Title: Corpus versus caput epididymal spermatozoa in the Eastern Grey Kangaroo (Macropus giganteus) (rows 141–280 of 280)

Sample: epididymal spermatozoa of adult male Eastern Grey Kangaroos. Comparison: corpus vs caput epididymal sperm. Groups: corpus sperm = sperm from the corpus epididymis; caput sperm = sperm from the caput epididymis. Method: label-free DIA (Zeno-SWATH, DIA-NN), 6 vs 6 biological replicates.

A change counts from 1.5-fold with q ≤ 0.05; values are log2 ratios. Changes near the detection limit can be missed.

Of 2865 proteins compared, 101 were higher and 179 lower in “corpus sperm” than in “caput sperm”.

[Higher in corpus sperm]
PEX1 (Peroxisomal ATPase PEX1) from Phascolarctos cinereus [+0.8]
PFKL (ATP-dependent 6-phosphofructokinase) from Phascolarctos cinereus [+0.8]
PM20D2 (Xaa-Arg dipeptidase) from Phascolarctos cinereus [+0.8]
EIF5B (Eukaryotic translation initiation factor 5B) from Vombatus ursinus [+0.8]
SERINC1 (Serine incorporator 1) from Vombatus ursinus [+0.8]
WARS1 (Tryptophan--tRNA ligase, cytoplasmic) from Vombatus ursinus [+0.8]
LOC114026056 (Guanine nucleotide-binding protein subunit alpha) from Vombatus ursinus [+0.8]
UBE3A (Ubiquitin-protein ligase E3A) from Vombatus ursinus [+0.8]
BIN1 (Bridging integrator 1) from Vombatus ursinus [+0.7]
HP1BP3 (Heterochromatin protein 1-binding protein 3) from Phascolarctos cinereus [+0.7]
IQGAP1 (IQ motif containing GTPase activating protein 1) from Vombatus ursinus [+0.7]
MYO6 (Unconventional myosin-VI) from Phascolarctos cinereus [+0.7]
GAA (Lysosomal alpha-glucosidase) from Vombatus ursinus [+0.7]
HEBP2 (Heme-binding protein 2) from Vombatus ursinus [+0.7]
GNAQ (Guanine nucleotide-binding protein subunit alpha) from Phascolarctos cinereus [+0.7]
FAM49B (Protein FAM49B isoform X2) from Phascolarctos cinereus [+0.7]
CD47 (Leukocyte surface antigen CD47) from Vombatus ursinus [+0.7]
CUNH1orf50 (Uncharacterized protein C1orf50 homolog) from Phascolarctos cinereus [+0.7]
PFKP (ATP-dependent 6-phosphofructokinase) from Vombatus ursinus [+0.7]
PRKACA (cAMP-dependent protein kinase catalytic subunit alpha) from Phascolarctos cinereus [+0.7]
RBKS (Ribokinase) from Vombatus ursinus [+0.7]
MOSPD2 (Motile sperm domain-containing protein 2 isoform X1) from Phascolarctos cinereus [+0.7]
GNS (N-acetylglucosamine-6-sulfatase) from Vombatus ursinus [+0.7]
PTPN6 (protein-tyrosine-phosphatase) from Vombatus ursinus [+0.7]
PRMT5 (Protein arginine N-methyltransferase 5) from Phascolarctos cinereus [+0.7]
FKBP4 (peptidylprolyl isomerase) from Vombatus ursinus [+0.7]
CSE1L (Exportin-2) from Vombatus ursinus [+0.7]
LOC110214099 (Leucine-rich repeat-containing protein 14-like isoform X1) from Phascolarctos cinereus [+0.7]
FXR1 (RNA-binding protein FXR1) from Vombatus ursinus [+0.7]
LOC110192456 (RNA helicase) from Phascolarctos cinereus [+0.7]
LOC114044880 (Syntaxin-12) from Vombatus ursinus [+0.7]
PLEKHH2 (Pleckstrin homology domain-containing family H member 2) from Phascolarctos cinereus [+0.6]
GLOD4 (Glyoxalase domain-containing protein 4) from Vombatus ursinus [+0.6]
TSG101 (Tumor susceptibility 101) from Vombatus ursinus [+0.6]
GAPDH (Glyceraldehyde-3-phosphate dehydrogenase) from Phascolarctos cinereus [+0.6]
RAB18 (Ras-related protein Rab-18) from Phascolarctos cinereus [+0.6]

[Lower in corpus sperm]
NLRX1 (NLR family member X1) from Phascolarctos cinereus [-1.1]
DDOST (Dolichyl-diphosphooligosaccharide--protein glycosyltransferase 48 kDa subunit) from Vombatus ursinus [-1.1]
KIAA2013 (KIAA2013) from Vombatus ursinus [-1.1]
PDIA3 (Protein disulfide-isomerase) from Vombatus ursinus [-1.1]
LOC110205874 (NADH-cytochrome b5 reductase) from Phascolarctos cinereus [-1.1]
ALDH3B1 (Aldehyde dehydrogenase) from Phascolarctos cinereus [-1.1]
PDIA6 (Protein disulfide-isomerase A6) from Vombatus ursinus [-1.1]
TMLHE (Trimethyllysine dioxygenase, mitochondrial) from Phascolarctos cinereus [-1.1]
DAD1 (Dolichyl-diphosphooligosaccharide--protein glycosyltransferase subunit DAD1) from Phascolarctos cinereus [-1.1]
GOLM2 (Protein GOLM2) from Vombatus ursinus [-1.1]
LOC110211154 (Uncharacterized protein LOC110211154 isoform X1) from Phascolarctos cinereus [-1.1]
SUCLG2 (Succinate--CoA ligase [GDP-forming] subunit beta, mitochondrial) from Vombatus ursinus [-1.1]
NPTN (Neuroplastin) from Vombatus ursinus [-1.1]
LOC110205510 (Probable inactive ribonuclease-like protein 12) from Phascolarctos cinereus [-1.0]
ACOT7 (palmitoyl-CoA hydrolase) from Phascolarctos cinereus [-1.0]
NNT (NAD(P) transhydrogenase, mitochondrial) from Vombatus ursinus [-1.0]
SEL1L (Protein sel-1 homolog 1) from Phascolarctos cinereus [-1.0]
MRPL47 (Large ribosomal subunit protein uL29m) from Vombatus ursinus [-1.0]
NUCB1 (Nucleobindin-1) from Phascolarctos cinereus [-1.0]
ARSD (Arylsulfatase D) from Vombatus ursinus [-1.0]
LOC110201591 (Rap1 GTPase-GDP dissociation stimulator 1-like isoform X1) from Phascolarctos cinereus [-1.0]
LMAN2 (Vesicular integral-membrane protein VIP36) from Phascolarctos cinereus [-1.0]
PPIA (Peptidyl-prolyl cis-trans isomerase) from Phascolarctos cinereus [-1.0]
TOR3A (Torsin-3A) from Vombatus ursinus [-1.0]
ENDOD1 (Endonuclease domain-containing 1 protein) from Phascolarctos cinereus [-1.0]
VDAC2 (Non-selective voltage-gated ion channel VDAC2) from Phascolarctos cinereus [-1.0]
IDH2 (Isocitrate dehydrogenase [NADP]) from Vombatus ursinus [-1.0]
TM9SF4 (Transmembrane 9 superfamily member) from Vombatus ursinus [-1.0]
ABCB8 (Mitochondrial potassium channel ATP-binding subunit) from Phascolarctos cinereus [-0.9]
TMED7 (Transmembrane emp24 domain-containing protein 7) from Vombatus ursinus [-0.9]
LOC114043431 (EF-hand domain-containing protein) from Vombatus ursinus [-0.9]
ALDH1L1 (10-formyltetrahydrofolate dehydrogenase) from Vombatus ursinus [-0.9]
RPN2 (Dolichyl-diphosphooligosaccharide--protein glycosyltransferase subunit 2) from Vombatus ursinus [-0.9]
SSR1 (Translocon-associated protein subunit alpha) from Phascolarctos cinereus [-0.9]
RPN1 (Dolichyl-diphosphooligosaccharide--protein glycosyltransferase subunit 1) from Vombatus ursinus [-0.9]
EARS2 (Nondiscriminating glutamyl-tRNA synthetase EARS2, mitochondrial) from Phascolarctos cinereus [-0.9]
EHD1 (EH domain-containing protein 1) from Phascolarctos cinereus [-0.9]
QSOX2 (Sulfhydryl oxidase) from Phascolarctos cinereus [-0.9]
CLPTM1 (CLPTM1 regulator of GABA type A receptor forward trafficking) from Vombatus ursinus [-0.9]
DNAJC10 (DnaJ homolog subfamily C member 10) from Vombatus ursinus [-0.9]
A0A4X2LRV2 (Carnitine O-palmitoyltransferase 2, mitochondrial) from Vombatus ursinus [-0.9]
CORO1B (Coronin) from Vombatus ursinus [-0.9]
GNL1 (Guanine nucleotide-binding protein-like 1) from Vombatus ursinus [-0.9]
ODF2 (Outer dense fiber protein 2) from Vombatus ursinus [-0.9]
CLMN (Calmin) from Vombatus ursinus [-0.9]
ARF5 (ADP-ribosylation factor) from Phascolarctos cinereus [-0.8]
LOC110200806 (LOW QUALITY PROTEIN: ATPase family AAA domain-containing protein 3-like) from Phascolarctos cinereus [-0.8]
ACOX1 (Peroxisomal acyl-coenzyme A oxidase 1) from Phascolarctos cinereus [-0.8]
PEX14 (Peroxisomal membrane protein PEX14) from Vombatus ursinus [-0.8]
LOC110205207 (Golgi-resident adenosine 3',5'-bisphosphate 3'-phosphatase) from Phascolarctos cinereus [-0.8]
RARS2 (Probable arginine--tRNA ligase, mitochondrial) from Vombatus ursinus [-0.8]
GORASP2 (Golgi reassembly stacking protein 2) from Vombatus ursinus [-0.8]
LOC110208039 (NADH dehydrogenase [ubiquinone] 1 beta subcomplex subunit 11, mitochondrial) from Phascolarctos cinereus [-0.8]
RAP1A (small monomeric GTPase) from Vombatus ursinus [-0.8]
A0A4X2L1B2 (Large ribosomal subunit protein P2) from Vombatus ursinus [-0.8]
UGDH (UDP-glucose 6-dehydrogenase) from Vombatus ursinus [-0.8]
OAT (Ornithine aminotransferase) from Vombatus ursinus [-0.8]
BAG5 (BAG family molecular chaperone regulator 5) from Vombatus ursinus [-0.8]
ITGB1 (Integrin beta) from Vombatus ursinus [-0.8]
RTN4IP1 (NAD(P)H oxidoreductase RTN4IP1, mitochondrial) from Vombatus ursinus [-0.8]
C1QBP (Complement component 1 Q subcomponent-binding protein, mitochondrial) from Vombatus ursinus [-0.8]
PDK2 (Protein-serine/threonine kinase) from Phascolarctos cinereus [-0.8]
TPD52L1 (TPD52 like 1) from Vombatus ursinus [-0.8]
LOC114030066 (Acyl-coenzyme A thioesterase 1-like) from Vombatus ursinus [-0.7]
ACAA1 (Acetyl-CoA acyltransferase 1) from Vombatus ursinus [-0.7]
HSP90AA1 (Heat shock protein 90 alpha family class A member 1) from Vombatus ursinus [-0.7]
SYVN1 (E3 ubiquitin-protein ligase synoviolin) from Vombatus ursinus [-0.7]
USP50 (Ubiquitin carboxyl-terminal hydrolase 50) from Phascolarctos cinereus [-0.7]
LMBRD2 (LMBR1 domain-containing protein 2 isoform X1) from Phascolarctos cinereus [-0.7]
TALDO1 (Transaldolase) from Phascolarctos cinereus [-0.7]
EXOC2 (Exocyst complex component 2) from Vombatus ursinus [-0.7]
MDH1 (Malate dehydrogenase) from Vombatus ursinus [-0.7]
PFN1 (Profilin) from Vombatus ursinus [-0.7]
SERPINB1 (Leukocyte elastase inhibitor) from Phascolarctos cinereus [-0.7]
REEP5 (Receptor expression-enhancing protein) from Vombatus ursinus [-0.7]
THNSL1 (Threonine synthase-like 1 isoform X2) from Phascolarctos cinereus [-0.7]
ALDH4A1 (Multifunctional fusion protein) from Vombatus ursinus [-0.7]
A0A4X2K7Y6 (Ig-like domain-containing protein) from Vombatus ursinus [-0.7]
MRPL12 (Large ribosomal subunit protein bL12m) from Phascolarctos cinereus [-0.7]
TMED10 (Transmembrane p24 trafficking protein 10) from Vombatus ursinus [-0.7]
MMUT (Methylmalonyl-CoA mutase, mitochondrial) from Vombatus ursinus [-0.7]
UGGT1 (UDP-glucose ceramide glucosyltransferase-like 1) from Vombatus ursinus [-0.7]
LRPPRC (Leucine-rich PPR motif-containing protein, mitochondrial) from Vombatus ursinus [-0.7]
CNDP2 (Cytosolic non-specific dipeptidase) from Vombatus ursinus [-0.7]
MAN1A1 (alpha-1,2-Mannosidase) from Vombatus ursinus [-0.7]
DNAJB11 (DnaJ homolog subfamily B member 11) from Vombatus ursinus [-0.7]
ENTPD2 (Ectonucleoside triphosphate diphosphohydrolase 2) from Vombatus ursinus [-0.7]
BCKDK (Protein-serine/threonine kinase) from Vombatus ursinus [-0.7]
MUT (Methylmalonyl-CoA mutase, mitochondrial) from Phascolarctos cinereus [-0.7]
ARF4 (ADP-ribosylation factor) from Vombatus ursinus [-0.7]
CLPP (ATP-dependent Clp protease proteolytic subunit) from Vombatus ursinus [-0.7]
TMED2 (Transmembrane p24 trafficking protein 2) from Vombatus ursinus [-0.6]
ZMPSTE24 (CAAX prenyl protease) from Vombatus ursinus [-0.6]
RPL37A (Large ribosomal subunit protein eL43) from Vombatus ursinus [-0.6]
PFN2 (Profilin) from Phascolarctos cinereus [-0.6]
TMED9 (Transmembrane emp24 domain-containing protein 9 isoform X1) from Phascolarctos cinereus [-0.6]
ERLIN2 (Erlin) from Vombatus ursinus [-0.6]
GCAT (2-amino-3-ketobutyrate coenzyme A ligase, mitochondrial) from Phascolarctos cinereus [-0.6]
CLYBL (Citramalyl-CoA lyase, mitochondrial) from Phascolarctos cinereus [-0.6]
SLC25A20 (Mitochondrial carnitine/acylcarnitine carrier protein) from Phascolarctos cinereus [-0.6]
ALDH4A1 (Multifunctional fusion protein) from Phascolarctos cinereus [-0.6]
VCL (Vinculin) from Vombatus ursinus [-0.6]
MGAT1 (Alpha-1,3-mannosyl-glycoprotein 2-beta-N-acetylglucosaminyltransferase) from Phascolarctos cinereus [-0.6]
MSN (Moesin) from Phascolarctos cinereus [-0.6]